== Proteins co-purifying with GFP-tagged SPATA5L1 (AFG2B) from human HCT116 colon cancer cells ==

SPATA5L1, renamed AFG2B, is a AAA-ATPase. Together with SPATA5 (AFG2A), C1orf109 (AIRIM) and CINP it forms the 55LCC complex, which acts in late maturation of the large ribosomal subunit. SPATA5L1-GFP was pulled down with anti-GFP beads from HCT116 colon carcinoma cells and compared by SILAC with a pull-down from control cells.

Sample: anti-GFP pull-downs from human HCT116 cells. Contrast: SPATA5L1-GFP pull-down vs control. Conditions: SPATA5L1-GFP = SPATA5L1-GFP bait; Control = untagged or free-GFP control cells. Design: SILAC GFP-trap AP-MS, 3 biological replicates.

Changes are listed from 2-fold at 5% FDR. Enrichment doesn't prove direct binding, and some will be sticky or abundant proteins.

Of 559 proteins compared, 2 were enriched.

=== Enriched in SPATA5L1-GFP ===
AFG2B (ATPase family gene 2 protein homolog B) [Q9BVQ7] [20x, 3/3 agree]
AFG2A (ATPase family gene 2 protein homolog A) [Q8NB90] [19x, 3/3 agree]

The bait and its partner ATPase AFG2A are strongly enriched, which is consistent with the two ATPases forming a stable heteromeric core.